Arabidopsis thaliana At3g46100 (Histidine--tRNA ligase, chloroplastic/mitochondrial)

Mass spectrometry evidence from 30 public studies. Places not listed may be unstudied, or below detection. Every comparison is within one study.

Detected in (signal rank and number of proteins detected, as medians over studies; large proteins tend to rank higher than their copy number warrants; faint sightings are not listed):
- shoot: rank 1700 of 5200 (4 studies, 1200 to 2600)
- cultured cells: rank 1600 of 3500 (1 study)
- mature pollen: rank 1700 of 3700 (1 study)
- rosette: rank 2100 of 3800 (3 studies, 1700 to 2600)
- seedling: rank 2500 of 4900 (9 studies, middle half 2300 to 2700)
- leaf: rank 2100 of 3200 (3 studies, 2100 to 2400)
- whole plant: rank 2600 of 4600 (5 studies, 1900 to 4300)
- cell suspension culture: rank 3300 of 4800 (1 study)
- seed: rank 4400 of 7800 (1 study)

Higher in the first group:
- pNHP1 line vs wild type — leaves of 28-day-old Arabidopsis thaliana plants — 2.9× (n=3)
- pNHP2 line vs wild type — leaves of 28-day-old Arabidopsis thaliana plants — 3× (n=3)
- 72 h white light vs 0 h (etiolated) — whole seedlings of Arabidopsis thaliana Col-0 grown 3 days in the dark — 1.8× (n=3)
- 96 h white light vs 0 h (etiolated) — whole seedlings of Arabidopsis thaliana Col-0 grown 3 days in the dark — 2.2× (n=3)

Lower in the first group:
- Cvi-0 vs Col-0, imbibed seeds, monosomal fraction — seeds of Arabidopsis thaliana accession Cvi-0 vs seeds of Arabidopsis thaliana accession Col-0 — 1.8× (n=3)
- nitrogen starvation vs control with nitrogen — Arabidopsis thaliana Col-0 plants — 2.7× (n=4)
- nitrogen starvation vs control with nitrogen, in atg5 knockout — Arabidopsis thaliana plants — 3.5× (n=4)
- nitrogen starvation vs control with nitrogen, in atg7 knockout — Arabidopsis thaliana plants — 6.8× (n=4)
- nitrogen starvation vs control with nitrogen, in atg8 nine-gene mutant — Arabidopsis thaliana plants — 2.4× (n=4)

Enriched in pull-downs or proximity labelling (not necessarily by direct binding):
- mRACE pull-down of MTF-labelled mitochondria vs wild-type negative control, root cultures — mRACE affinity purifications from Arabidopsis thaliana root cultures — 2.7× (n=3)